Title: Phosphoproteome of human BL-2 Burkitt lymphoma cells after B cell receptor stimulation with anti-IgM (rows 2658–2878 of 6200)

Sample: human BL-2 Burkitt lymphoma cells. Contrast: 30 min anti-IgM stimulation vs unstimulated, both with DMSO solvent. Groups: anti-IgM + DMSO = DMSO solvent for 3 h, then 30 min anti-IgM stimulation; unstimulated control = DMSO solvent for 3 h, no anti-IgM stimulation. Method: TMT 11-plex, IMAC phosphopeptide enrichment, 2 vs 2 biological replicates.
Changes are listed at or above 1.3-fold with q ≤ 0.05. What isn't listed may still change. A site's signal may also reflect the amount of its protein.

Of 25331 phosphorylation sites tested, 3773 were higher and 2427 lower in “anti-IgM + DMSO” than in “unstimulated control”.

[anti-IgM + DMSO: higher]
Protein kinase C delta type (PRKCD S341) [Q05655]: 2x, 2/2 agree, q=0.002; GRIP1-associated protein 1 (GRIPAP1 S241) [Q4V328]: 2x, 2/2 agree, q=0.004; Rab3 GTPase-activating protein catalytic subunit (RAB3GAP1 S676) [Q15042]: 2x, 2/2 agree, q=0.001; Zinc finger protein 827 (ZNF827 S102) [Q17R98]: 2x, 2/2 agree, q=0.002; Rho family-interacting cell polarization regulator 2 (RIPOR2 S585) [Q9Y4F9]: 2x, 2/2 agree, q=0.0004; C-myc promoter-binding protein (DENND4A S1093) [Q7Z401]: 2x, 2/2 agree, q=0.002; Heat shock 70 kDa protein 1B (HSPA1B T419) [P0DMV9]: 2x, 2/2 agree, q=0.006; cAMP-regulated phosphoprotein 19 (ARPP19 S104) [P56211]: 2x, 2/2 agree, q=0.003; Phosphatidylinositol 3,4,5-trisphosphate 5-phosphatase 2 (INPPL1 Y1135) [O15357]: 2x, 2/2 agree, q=0.003.
IQ motif and SEC7 domain-containing protein 1 (IQSEC1 S211) [Q6DN90]: 2x, 2/2 agree, q=0.003; ATPase family AAA domain-containing protein 5 (ATAD5 S602) [Q96QE3]: 2x, 2/2 agree, q=0.001; Protein-tyrosine kinase 2-beta (PTK2B S839) [Q14289]: 2x, 2/2 agree, q=0.0003; CapZ-interacting protein (RCSD1 S68) [Q6JBY9]: 2x, 2/2 agree, q=0.0002; Death-inducer obliterator 1 (DIDO1 S1456) [Q9BTC0]: 2x, 2/2 agree, q=0.0002; USP6 N-terminal-like protein (USP6NL S405) [Q92738]: 2x, 2/2 agree, q=0.009; Trinucleotide repeat-containing gene 18 protein (TNRC18 S2292) [O15417]: 2x, 2/2 agree, q=0.001; Mitogen-activated protein kinase kinase kinase kinase 5 (MAP4K5 S335) [Q9Y4K4]: 2x, 2/2 agree, q=0.0009; Apoptotic chromatin condensation inducer in the nucleus (ACIN1 S1161) [Q9UKV3]: 2x, 2/2 agree, q=0.001.
mRNA decay activator protein ZFP36 (ZFP36 S323) [P26651]: 2x, 2/2 agree, q=0.003; Misshapen-like kinase 1 (MINK1 S782) [Q8N4C8]: 2x, 2/2 agree, q=0.0009; Bifunctional arginine demethylase and lysyl-hydroxylase JMJD6 (JMJD6 T388) [Q6NYC1]: 2x, 2/2 agree, q=0.005; Tubulin-folding cofactor B (TBCB Y98) [Q99426]: 2x, 2/2 agree, q=0.005; Large ribosomal subunit protein uL3 (RPL3 Y307) [P39023]: 2x, 2/2 agree, q=0.0008; Rho guanine nucleotide exchange factor 35 (ARHGEF35 S445) [A5YM69]: 2x, 2/2 agree, q=0.03; Trinucleotide repeat-containing gene 6B protein (TNRC6B S456) [Q9UPQ9]: 2x, 2/2 agree, q=0.003; Biorientation of chromosomes in cell division protein 1-like 1 (BOD1L1 S870) [Q8NFC6]: 2x, 2/2 agree, q=0.0005; CD2-associated protein (CD2AP S546) [Q9Y5K6]: 2x, 2/2 agree, q=0.002.
B-lymphocyte antigen CD19 (CD19 S494) [P15391]: 2x, 2/2 agree, q=0.004; Triple functional domain protein (TRIO S2455) [O75962]: 2x, 2/2 agree, q=0.0003; RalBP1-associated Eps domain-containing protein 1 (REPS1 S736) [Q96D71]: 2x, 2/2 agree, q=0.002; TPR and ankyrin repeat-containing protein 1 (TRANK1 Y2900) [O15050]: 2x, 2/2 agree, q=0.0006; Ras GTPase-activating protein 4 (RASA4 S760) [O43374]: 2x, 2/2 agree, q=0.0002; IST1 homolog (IST1 S307) [P53990]: 2x, 2/2 agree, q=0.001; Zinc finger homeobox protein 3 (ZFHX3 S571) [Q15911]: 2x, 2/2 agree, q=0.003; Ubiquitin carboxyl-terminal hydrolase 13 (USP13 S14) [Q92995]: 2x, 2/2 agree, q=0.0006; UPF0488 protein C8orf33 (C8orf33 S82) [Q9H7E9]: 2x, 2/2 agree, q=0.002.
Mitotic deacetylase-associated SANT domain protein (MIDEAS S572) [Q6PJG2]: 2x, 2/2 agree, q=0.001; Splicing factor 3A subunit 3 (SF3A3 S292) [Q12874]: 2x, 2/2 agree, q=0.01; Eukaryotic translation initiation factor 4B (EIF4B S230) [P23588]: 2x, 2/2 agree, q=0.01; Rap guanine nucleotide exchange factor 1 (RAPGEF1 S91) [Q13905]: 2x, 2/2 agree, q=0.004; Sodium-dependent phosphate transporter 1 (SLC20A1 S277) [Q8WUM9]: 2x, 2/2 agree, q=0.0004; Zinc finger protein 318 (ZNF318 S2160) [Q5VUA4]: 2x, 2/2 agree, q=0.02; SHC-transforming protein 1 (SHC1 S453) [P29353]: 2x, 2/2 agree, q=0.0008; Leucine zipper putative tumor suppressor 1 (LZTS1 S231) [Q9Y250]: 2x, 2/2 agree, q=0.002; Probable ATP-dependent RNA helicase DDX20 (DDX20 Y711) [Q9UHI6]: 2x, 2/2 agree, q=0.003.
E3 ubiquitin-protein ligase MIB2 (MIB2 S251) [Q96AX9]: 2x, 2/2 agree, q=0.004; AT-rich interactive domain-containing protein 2 (ARID2 S1300) [Q68CP9]: 2x, 2/2 agree, q=0.0004; Arf-GAP with Rho-GAP domain, ANK repeat and PH domain-containing protein 1 (ARAP1 S1428) [Q96P48]: 2x, 2/2 agree, q=0.01; Ankyrin-3 (ANK3 S4342) [Q12955]: 2x, 2/2 agree, q=0.003; ATP-dependent RNA helicase DDX3X (DDX3X S612) [O00571]: 2x, 2/2 agree, q=0.001; Zinc finger CCCH domain-containing protein 11A (ZC3H11A S759) [O75152]: 2x, 2/2 agree, q=0.0002; PDZ domain-containing protein GIPC1 (GIPC1 S225) [O14908]: 2x, 2/2 agree, q=0.03; Triple functional domain protein (TRIO S2477) [O75962]: 2x, 2/2 agree, q=0.0009; Eukaryotic translation initiation factor 3 subunit G (EIF3G T3) [O75821]: 2x, 2/2 agree, q=0.004.
Biorientation of chromosomes in cell division protein 1-like 1 (BOD1L1 S105) [Q8NFC6]: 2x, 2/2 agree, q=0.01; Protein bicaudal D homolog 1 (BICD1 S570) [Q96G01]: 2x, 2/2 agree, q=0.02; General transcription factor II-I (GTF2I S103) [P78347]: 2x, 2/2 agree, q=0.0003; E3 ubiquitin-protein ligase RNF14 (RNF14 S451) [Q9UBS8]: 2x, 2/2 agree, q=0.0008; NOP protein chaperone 1 (NOPCHAP1 S56) [Q8N5I9]: 2x, 2/2 agree, q=0.002; AF4/FMR2 family member 2 (AFF2 S639) [P51816]: 2x, 2/2 agree, q=0.001; Signal-induced proliferation-associated 1-like protein 3 (SIPA1L3 S142) [O60292]: 2x, 2/2 agree, q=0.005; Apoptosis-stimulating of p53 protein 1 (PPP1R13B S335) [Q96KQ4]: 2x, 2/2 agree, q=0.004; Forkhead box protein N3 (FOXN3 T434) [O00409]: 2x, 2/2 agree, q=0.004.
Synergin gamma (SYNRG S1006) [Q9UMZ2]: 2x, 2/2 agree, q=0.004; Integral membrane protein DGCR2/IDD (DGCR2 S381) [P98153]: 2x, 2/2 agree, q=0.02; Tyrosine-protein kinase BTK (BTK S179) [Q06187]: 2x, 2/2 agree, q=0.0006; Thyroid hormone receptor-associated protein 3 (THRAP3 S377) [Q9Y2W1]: 2x, 2/2 agree, q=0.0003; TATA element modulatory factor (TMF1 S77) [P82094]: 1.9x, 2/2 agree, q=0.001; Biorientation of chromosomes in cell division protein 1-like 1 (BOD1L1 S832) [Q8NFC6]: 1.9x, 2/2 agree, q=0.006; Kinesin light chain 2 (KLC2 S151) [Q9H0B6]: 1.9x, 2/2 agree, q=0.003; Zinc finger CCCH domain-containing protein 15 (ZC3H15 S351) [Q8WU90]: 1.9x, 2/2 agree, q=0.001; Intersectin-2 (ITSN2 T1087) [Q9NZM3]: 1.9x, 2/2 agree, q=0.004.
DNA helicase MCM9 (MCM9 S1103) [Q9NXL9]: 1.9x, 2/2 agree, q=0.04; DDB1- and CUL4-associated factor 7 (DCAF7 S38) [P61962]: 1.9x, 2/2 agree, q=0.04; WW domain-binding protein 11 (WBP11 S600) [Q9Y2W2]: 1.9x, 2/2 agree, q=0.0002; Zinc finger CCCH domain-containing protein 14 (ZC3H14 S390) [Q6PJT7]: 1.9x, 2/2 agree, q=0.001; E3 SUMO-protein ligase RanBP2 (RANBP2 S2805) [P49792]: 1.9x, 2/2 agree, q=0.0002; WASH complex subunit 2A (WASHC2A S352) [Q641Q2]: 1.9x, 2/2 agree, q=0.0002; RNA-binding protein 26 (RBM26 S616) [Q5T8P6]: 1.9x, 2/2 agree, q=0.0004; Sister chromatid cohesion protein PDS5 homolog A (PDS5A S1276) [Q29RF7]: 1.9x, 2/2 agree, q=0.002; Ribosomal protein S6 kinase beta-1 (RPS6KB1 T444) [P23443]: 1.9x, 2/2 agree, q=0.0008.
Large ribosomal subunit protein eL30 (RPL30 S10) [P62888]: 1.9x, 2/2 agree, q=0.0009; Transcription intermediary factor 1-beta (TRIM28 Y517) [Q13263]: 1.9x, 2/2 agree, q=0.01; Atlastin-1 (ATL1 S10) [Q8WXF7]: 1.9x, 2/2 agree, q=0.005; Rab GTPase-binding effector protein 1 (RABEP1 S162) [Q15276]: 1.9x, 2/2 agree, q=0.0004; High mobility group protein B2 (HMGB2 S181) [P26583]: 1.9x, 2/2 agree, q=0.003; WD repeat and coiled-coil-containing protein (WDCP S690) [Q9H6R7]: 1.9x, 2/2 agree, q=0.008; Synaptojanin-1 (SYNJ1 S1565) [O43426]: 1.9x, 2/2 agree, q=0.004; Zinc finger protein 106 (ZNF106 T768) [Q9H2Y7]: 1.9x, 2/2 agree, q=0.0006; Serine protease FAM111A (FAM111A S12) [Q96PZ2]: 1.9x, 2/2 agree, q=0.001.
Signal-induced proliferation-associated protein 1 (SIPA1 S74) [Q96FS4]: 1.9x, 2/2 agree, q=0.004; LIM domain only protein 7 (LMO7 S991) [Q8WWI1]: 1.9x, 2/2 agree, q=0.0002; Ubiquitin recognition factor in ER-associated degradation protein 1 (UFD1 S274) [Q92890]: 1.9x, 2/2 agree, q=0.007; F-box DNA helicase 1 (FBH1 S124) [Q8NFZ0]: 1.9x, 2/2 agree, q=0.0005; Embigin (EMB S306) [Q6PCB8]: 1.9x, 2/2 agree, q=0.002; Nuclear pore complex protein Nup107 (NUP107 S86) [P57740]: 1.9x, 2/2 agree, q=0.0002; Zinc finger CCCH-type antiviral protein 1 (ZC3HAV1 S312) [Q7Z2W4]: 1.9x, 2/2 agree, q=0.005; Protein EFR3 homolog A (EFR3A S220) [Q14156]: 1.9x, 2/2 agree, q=0.0003; Serine/threonine-protein kinase 10 (STK10 T952) [O94804]: 1.9x, 2/2 agree, q=0.002.
Kinetochore protein NDC80 homolog (NDC80 S5) [O14777]: 1.9x, 2/2 agree, q=0.006; Equilibrative nucleoside transporter 2 (SLC29A2 S252) [Q14542]: 1.9x, 2/2 agree, q=0.002; Ataxin-1-like (ATXN1L S284 and/or S289) [P0C7T5]: 1.9x, 2/2 agree, q=0.0004; Cytosolic purine 5'-nucleotidase (NT5C2 S511) [P49902]: 1.9x, 2/2 agree, q=0.002; N-alpha-acetyltransferase 35, NatC auxiliary subunit (NAA35 S6) [Q5VZE5]: 1.9x, 2/2 agree, q=0.0007; Eukaryotic translation initiation factor 3 subunit L (EIF3L Y40) [Q9Y262]: 1.9x, 2/2 agree, q=0.004; Microtubule-associated protein 2 (MAP2 S821) [P11137]: 1.9x, 2/2 agree, q=0.0006; CTD small phosphatase-like protein 2 (CTDSPL2 S9) [Q05D32]: 1.9x, 2/2 agree, q=0.04; Exocyst complex component 4 (EXOC4 T33) [Q96A65]: 1.9x, 2/2 agree, q=0.004.
Phosphatidylinositol 3,4,5-trisphosphate 5-phosphatase 1 (INPP5D T1108) [Q92835]: 1.9x, 2/2 agree, q=0.006; Secretory carrier-associated membrane protein 3 (SCAMP3 Y86) [O14828]: 1.9x, 2/2 agree, q=0.004.

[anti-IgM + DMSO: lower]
RNA-binding protein 6 (RBM6 S1025) [P78332]: 1.6x, 2/2 agree, q=0.001; Retinoblastoma-like protein 1 (RBL1 S1041) [P28749]: 1.6x, 2/2 agree, q=0.001; Microprocessor complex subunit DGCR8 (DGCR8 S95) [Q8WYQ5]: 1.6x, 2/2 agree, q=0.01; YTH domain-containing protein 1 (YTHDC1 S672) [Q96MU7]: 1.6x, 2/2 agree, q=0.008; Pygopus homolog 2 (PYGO2 S97) [Q9BRQ0]: 1.6x, 2/2 agree, q=0.03; Junction-mediating and -regulatory protein (JMY S115) [Q8N9B5]: 1.6x, 2/2 agree, q=0.005; Vesicle transport through interaction with t-SNAREs homolog 1B (VTI1B T103) [Q9UEU0]: 1.6x, 2/2 agree, q=0.01; Na(+)/H(+) exchange regulatory cofactor NHE-RF1 (NHERF1 S269) [O14745]: 1.6x, 2/2 agree, q=0.002; Zinc finger protein 3 (ZNF3 S143) [P17036]: 1.6x, 2/2 agree, q=0.02; Transcription factor HIVEP3 (HIVEP3 S1964) [Q5T1R4]: 1.6x, 2/2 agree, q=0.002; Protein phosphatase Slingshot homolog 2 (SSH2 S809) [Q76I76]: 1.6x, 2/2 agree, q=0.02; Interferon regulatory factor 2-binding protein 2 (IRF2BP2 S457) [Q7Z5L9]: 1.6x, 2/2 agree, q=0.001; Myocyte-specific enhancer factor 2D (MEF2D S508) [Q14814]: 1.6x, 2/2 agree, q=0.04; PR domain zinc finger protein 10 (PRDM10 S424) [Q9NQV6]: 1.6x, 2/2 agree, q=0.0008; PH-interacting protein (PHIP S1762) [Q8WWQ0]: 1.6x, 2/2 agree, q=0.02; LIM domain only protein 7 (LMO7 T932) [Q8WWI1]: 1.6x, 2/2 agree, q=0.03; Protein lin-54 homolog (LIN54 T280) [Q6MZP7]: 1.6x, 2/2 agree, q=0.009.
Ankyrin repeat and SAM domain-containing protein 1A (ANKS1A S666) [Q92625]: 1.6x, 2/2 agree, q=0.003; 182 kDa tankyrase-1-binding protein (TNKS1BP1 S1652) [Q9C0C2]: 1.6x, 2/2 agree, q=0.03; RAS protein activator like-3 (RASAL3 S51) [Q86YV0]: 1.6x, 2/2 agree, q=0.002; Chromodomain-helicase-DNA-binding protein 8 (CHD8 S2414) [Q9HCK8]: 1.6x, 2/2 agree, q=0.03; Mitogen-activated protein kinase kinase kinase 20 (MAP3K20 S668) [Q9NYL2]: 1.6x, 2/2 agree, q=0.01; Histone-lysine N-methyltransferase 2B (KMT2B T608) [Q9UMN6]: 1.6x, 2/2 agree, q=0.03; Deoxynucleotidyltransferase terminal-interacting protein 2 (DNTTIP2 S429) [Q5QJE6]: 1.6x, 2/2 agree, q=0.01; Proliferation marker protein Ki-67 (MKI67 S2466) [P46013]: 1.6x, 2/2 agree, q=0.03; GATOR2 complex protein WDR59 (WDR59 S603) [Q6PJI9]: 1.6x, 2/2 agree, q=0.01; Negative elongation factor E (NELFE S353) [P18615]: 1.6x, 2/2 agree, q=0.002; DNA-directed RNA polymerase I subunit RPA1 (POLR1A S1489) [O95602]: 1.6x, 2/2 agree, q=0.02; Vacuolar protein sorting-associated protein 37A (VPS37A S18) [Q8NEZ2]: 1.6x, 2/2 agree, q=0.007; KAT8 regulatory NSL complex subunit 3 (KANSL3 S515) [Q9P2N6]: 1.6x, 2/2 agree, q=0.002; RNA-binding protein 10 (RBM10 S910) [P98175-5]: 1.6x, 2/2 agree, q=0.02; DENN domain-containing protein 1A (DENND1A S473) [Q8TEH3]: 1.6x, 2/2 agree, q=0.006; BSD domain-containing protein 1 (BSDC1 T378) [Q9NW68]: 1.6x, 2/2 agree, q=0.008; Thyroid hormone receptor-associated protein 3 (THRAP3 S232) [Q9Y2W1]: 1.6x, 2/2 agree, q=0.004.
Zinc finger protein 711 (ZNF711 T221) [Q9Y462]: 1.6x, 2/2 agree, q=0.002; Dedicator of cytokinesis protein 8 (DOCK8 S948) [Q8NF50]: 1.6x, 2/2 agree, q=0.01; Telomere-associated protein RIF1 (RIF1 S2172) [Q5UIP0]: 1.6x, 2/2 agree, q=0.004; Coiled-coil domain-containing protein 9 (CCDC9 T95) [Q9Y3X0]: 1.6x, 2/2 agree, q=0.04; DNA polymerase alpha subunit B (POLA2 T156) [Q14181]: 1.6x, 2/2 agree, q=0.008; Probable E3 ubiquitin-protein ligase IRF2BPL (IRF2BPL S659) [Q9H1B7]: 1.6x, 2/2 agree, q=0.001; Chromodomain-helicase-DNA-binding protein 4 (CHD4 S277) [Q14839]: 1.6x, 2/2 agree, q=0.006; Centromere protein F (CENPF S1324) [P49454]: 1.6x, 2/2 agree, q=0.006; Zinc finger protein PLAGL2 (PLAGL2 S243) [Q9UPG8]: 1.6x, 2/2 agree, q=0.005; Sister chromatid cohesion protein PDS5 homolog B (PDS5B T1301) [Q9NTI5]: 1.6x, 2/2 agree, q=0.02; Nucleolar and spindle-associated protein 1 (NUSAP1 S247) [Q9BXS6]: 1.6x, 2/2 agree, q=0.003; Zinc finger protein 318 (ZNF318 T1847) [Q5VUA4]: 1.6x, 2/2 agree, q=0.006; E3 ubiquitin-protein ligase Itchy homolog (ITCH S240) [Q96J02]: 1.6x, 2/2 agree, q=0.002; Spindle and kinetochore-associated protein 3 (SKA3 T265) [Q8IX90]: 1.6x, 2/2 agree, q=0.03; Protein phosphatase Slingshot homolog 2 (SSH2 T779) [Q76I76]: 1.6x, 2/2 agree, q=0.007; Origin recognition complex subunit 6 (ORC6 T195) [Q9Y5N6]: 1.6x, 2/2 agree, q=0.001; Cytoplasmic dynein 1 light intermediate chain 1 (DYNC1LI1 S487) [Q9Y6G9]: 1.6x, 2/2 agree, q=0.003.
Spliceosome-associated protein CWC27 homolog (CWC27 S231) [Q6UX04]: 1.6x, 2/2 agree, q=0.03; Jupiter microtubule associated homolog 1 (JPT1 S49) [Q9UK76]: 1.6x, 2/2 agree, q=0.003; Microtubule-associated protein 2 (MAP2 T1628) [P11137]: 1.6x, 2/2 agree, q=0.02; DNA polymerase epsilon catalytic subunit A (POLE S1184) [Q07864]: 1.6x, 2/2 agree, q=0.04; Kinesin light chain 2 (KLC2 S445) [Q9H0B6]: 1.6x, 2/2 agree, q=0.01; Signal-induced proliferation-associated 1-like protein 1 (SIPA1L1 S1270) [O43166]: 1.6x, 2/2 agree, q=0.002; Disks large-associated protein 4 (DLGAP4 S973) [Q9Y2H0]: 1.6x, 2/2 agree, q=0.007; Proliferation marker protein Ki-67 (MKI67 T1111) [P46013]: 1.6x, 2/2 agree, q=0.02; Protein LSM14 homolog B (LSM14B S165) [Q9BX40]: 1.6x, 2/2 agree, q=0.004; Histone H1.3 (H1-3 T18) [P16402]: 1.6x, 2/2 agree, q=0.001; Zinc finger CCHC domain-containing protein 8 (ZCCHC8 T479) [Q6NZY4]: 1.6x, 2/2 agree, q=0.002; FACT complex subunit SSRP1 (SSRP1 S621) [Q08945]: 1.6x, 2/2 agree, q=0.01; Proliferation marker protein Ki-67 (MKI67 S2542) [P46013]: 1.6x, 2/2 agree, q=0.02; Nuclear envelope pore membrane protein POM 121 (POM121 T497) [Q96HA1]: 1.6x, 2/2 agree, q=0.02; GRB2-associated-binding protein 1 (GAB1 S648) [Q13480]: 1.6x, 2/2 agree, q=0.005; La-related protein 4 (LARP4 S643) [Q71RC2]: 1.6x, 2/2 agree, q=0.003; Transcriptional repressor CTCF (CTCF S461) [P49711]: 1.6x, 2/2 agree, q=0.009.
Actin-binding LIM protein 1 (ABLIM1 S435) [O14639]: 1.6x, 2/2 agree, q=0.005; ATPase family gene 2 protein homolog A (AFG2A S18) [Q8NB90]: 1.6x, 2/2 agree, q=0.04; Paired box protein Pax-5 (PAX5 S206) [Q02548]: 1.6x, 2/2 agree, q=0.05; Stromal membrane-associated protein 1 (SMAP1 S152) [Q8IYB5]: 1.6x, 2/2 agree, q=0.02; RAD51-associated protein 1 (RAD51AP1 S120) [Q96B01]: 1.6x, 2/2 agree, q=0.003; Histone-lysine N-methyltransferase NSD3 (NSD3 T547) [Q9BZ95]: 1.6x, 2/2 agree, q=0.02; Abl interactor 2 (ABI2 S227) [Q9NYB9]: 1.6x, 2/2 agree, q=0.002; WAS/WASL-interacting protein family member 1 (WIPF1 S203) [O43516]: 1.6x, 2/2 agree, q=0.01; Nucleosome-remodeling factor subunit BPTF (BPTF T1763) [Q12830]: 1.6x, 2/2 agree, q=0.03; Asparagine synthetase domain-containing protein 1 (ASNSD1 S396) [Q9NWL6]: 1.6x, 2/2 agree, q=0.004; Cyclin-dependent kinase 7 (CDK7 S321) [P50613]: 1.6x, 2/2 agree, q=0.002; Myeloid leukemia factor 2 (MLF2 S238) [Q15773]: 1.6x, 2/2 agree, q=0.002; Rapamycin-insensitive companion of mTOR (RICTOR S1174 and/or S1177) [Q6R327]: 1.6x, 2/2 agree, q=0.003; Phosphoprotein associated with glycosphingolipid-enriched microdomains 1 (PAG1 Y227) [Q9NWQ8]: 1.6x, 2/2 agree, q=0.02; Lymphocyte-specific protein 1 (LSP1 T175) [P33241]: 1.6x, 2/2 agree, q=0.0007; AT-rich interactive domain-containing protein 2 (ARID2 T1726) [Q68CP9]: 1.6x, 2/2 agree, q=0.02; Kinesin-like protein KIF18B (KIF18B T674) [Q86Y91]: 1.6x, 2/2 agree, q=0.004.
Centromere protein F (CENPF S2911) [P49454]: 1.6x, 2/2 agree, q=0.008; [F-actin]-monooxygenase MICAL3 (MICAL3 S977) [Q7RTP6]: 1.6x, 2/2 agree, q=0.02; Nucleolin (NCL S542) [P19338]: 1.6x, 2/2 agree, q=0.02; Elongin-A (ELOA S347) [Q14241]: 1.6x, 2/2 agree, q=0.02; m7GpppN-mRNA hydrolase (DCP2 S284) [Q8IU60]: 1.6x, 2/2 agree, q=0.002; Targeting protein for Xklp2 (TPX2 T338) [Q9ULW0]: 1.6x, 2/2 agree, q=0.03; Centromere protein F (CENPF T253) [P49454]: 1.6x, 2/2 agree, q=0.005; Centromere protein U (CENPU S124) [Q71F23]: 1.6x, 2/2 agree, q=0.02; Histone-lysine N-methyltransferase 2C (KMT2C S836) [Q8NEZ4]: 1.6x, 2/2 agree, q=0.01; Phosphatidylinositol-3,5-bisphosphate 3-phosphatase MTMR6 (MTMR6 S589) [Q9Y217]: 1.6x, 2/2 agree, q=0.006; Nucleoporin NDC1 (NDC1 T410) [Q9BTX1]: 1.6x, 2/2 agree, q=0.003; Centromere protein F (CENPF S876) [P49454]: 1.6x, 2/2 agree, q=0.004; RAS protein activator like-3 (RASAL3 S58) [Q86YV0]: 1.6x, 2/2 agree, q=0.01; Forkhead box protein M1 (FOXM1 T620) [Q08050]: 1.6x, 2/2 agree, q=0.01; Sorting nexin-1 (SNX1 S72) [Q13596]: 1.6x, 2/2 agree, q=0.008; Calmodulin-regulated spectrin-associated protein 3 (CAMSAP3 S431) [Q9P1Y5]: 1.6x, 2/2 agree, q=0.04; Oxysterol-binding protein-related protein 3 (OSBPL3 S320) [Q9H4L5]: 1.6x, 2/2 agree, q=0.02.
Sodium/hydrogen exchanger 1 (SLC9A1 S605) [P19634]: 1.6x, 2/2 agree, q=0.004; Plectin (PLEC S4642) [Q15149]: 1.6x, 2/2 agree, q=0.04; Nuclear transcription factor Y subunit alpha (NFYA S326) [P23511]: 1.6x, 2/2 agree, q=0.001; Histone acetyltransferase KAT7 (KAT7 T85) [O95251]: 1.6x, 2/2 agree, q=0.003; Chromosome transmission fidelity protein 18 homolog (CHTF18 S73) [Q8WVB6]: 1.6x, 2/2 agree, q=0.02; Deubiquitinating protein VCPIP1 (VCPIP1 S998) [Q96JH7]: 1.6x, 2/2 agree, q=0.02; Zinc finger protein 800 (ZNF800 S462) [Q2TB10]: 1.6x, 2/2 agree, q=0.003; 3'-5' RNA helicase YTHDC2 (YTHDC2 S1263) [Q9H6S0]: 1.6x, 2/2 agree, q=0.02; Echinoderm microtubule-associated protein-like 4 (EML4 T160) [Q9HC35]: 1.6x, 2/2 agree, q=0.01.